**Mus musculus Mrps36 28S ribosomal protein S36, mitochondrial**

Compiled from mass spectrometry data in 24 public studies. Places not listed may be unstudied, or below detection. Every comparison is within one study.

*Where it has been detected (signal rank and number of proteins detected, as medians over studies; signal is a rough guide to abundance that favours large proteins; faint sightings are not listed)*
- Renca cells	rank 430 of 920 (1 study)
- Hepa 1-6 cells	rank 1100 of 4500 (1 study)
- dorsal root ganglion	rank 2100 of 8800 (2 studies, 2000 to 2300)
- Pfa1 embryonic fibroblasts	rank 1500 of 2800 (1 study)
- C2C12 myotubes	rank 2200 of 4700 (2 studies, 1500 to 2800)
- sciatic nerve	rank 2700 of 7000 (3 studies, 2000 to 2700)
- heart	rank 2200 of 4600 (4 studies, 910 to 3400)
- Th2 cells	rank 3000 of 7100 (1 study)
- somites	rank 3300 of 7500 (1 study)
- posterior presomitic mesoderm	rank 3500 of 7400 (1 study)
- anterior presomitic mesoderm	rank 3600 of 7500 (1 study)
- hippocampus	rank 5100 of 7300 (3 studies, 540 to 5100)

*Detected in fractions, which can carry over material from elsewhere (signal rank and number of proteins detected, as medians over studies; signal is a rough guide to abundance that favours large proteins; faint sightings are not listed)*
- triceps brachii muscle, soluble fraction	rank 170 of 720 (1 study)
- brain microvessels, microvascular fragments	rank 1600 of 9100 (1 study)
- embryonic stem cells, nucleus	rank 1900 of 6700 (1 study)

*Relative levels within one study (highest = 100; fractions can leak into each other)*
- dorsal spinal cord 100, sciatic nerve 85, dorsal root ganglion 84, paw skin 22

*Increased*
- primary CD4+ T cells from mice transduced with an empty vector | CD3/CD28 activation for 24 h vs non-stimulated, empty vector | 1.7x (n=4)
- primary CD4+ T cells from mice transduced with an empty vector | CD3/CD28 activation for 48 h vs non-stimulated, empty vector | 2.8x (n=4)
- mitochondria isolated from liver of adult C3H/HeJ mice | DEN-induced tumor vs saline-treated liver | 2.6x (n=8)
- sciatic nerve of C57BL/6J mice | 14-week-old vs 4-week-old females | 1.7x (n=3)

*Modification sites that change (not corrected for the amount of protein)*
- S58 phosphorylation (Q9D6T9): quiescent primary lung fibroblasts from mice, grown to confluence in culture | 450 mOsm/l medium vs 350 mOsm/l control, both at 37 °C | 1.3x lower (n=2)